Title: Rattus norvegicus Glyctk Glycerate kinase

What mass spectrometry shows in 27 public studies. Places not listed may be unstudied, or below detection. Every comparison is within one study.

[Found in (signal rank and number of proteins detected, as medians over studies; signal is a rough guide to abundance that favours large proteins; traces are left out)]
  kidney tubules: #550 of 5900 (1 study)
  liver: #610 of 3000 (14 studies, middle half 380 to 750)
  glomerulus: #880 of 6200 (1 study)
  kidney: #830 of 4000 (6 studies, 700 to 1000)
  primary hepatocytes: #710 of 2200 (1 study)
  liver microtissues: #490 of 880 (1 study)
  spermatids: #1200 of 4200 (1 study)
  spermatocytes: #1400 of 4300 (1 study)
  testis: #1900 of 2900 (3 studies, 1800 to 2000)
  medial prefrontal cortex: #2400 of 4500 (1 study)
  hippocampus: #3800 of 7100 (2 studies, 2700 to 4900)
  Sertoli cells: #3000 of 4400 (1 study)
  frontal cortex: #4100 of 6700 (1 study)
  spinal cord: #4200 of 7100 (1 study)
  heart: #4400 of 6500 (2 studies, 4200 to 4600)
  neurointermediate lobe of pituitary: #4800 of 7000 (1 study)
  INS-1E cells: #7000 of 10000 (1 study)

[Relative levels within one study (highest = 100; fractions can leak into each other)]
  liver 100, kidney 61, testis 11, brain 5
  kidney 100, testis 23

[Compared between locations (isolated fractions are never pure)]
  brain vs liver [Rattus norvegicus]: quantified only in liver (n=3)
  kidney vs lung [Rattus norvegicus]: 11× higher (n=8, technical repeats)
  tubules vs glomeruli, after ex vivo perifusion [Rattus norvegicus]: 2.5× higher (n=3)
  liver vs brain [Rattus norvegicus]: 21× higher (n=8, technical repeats)
  testis vs liver, both fresh frozen [Rattus norvegicus]: 5× lower (n=4)
  testis vs kidney [Rattus norvegicus]: 4.2× lower (n=4)
  testis vs liver [Rattus norvegicus]: 2.7× lower (n=3)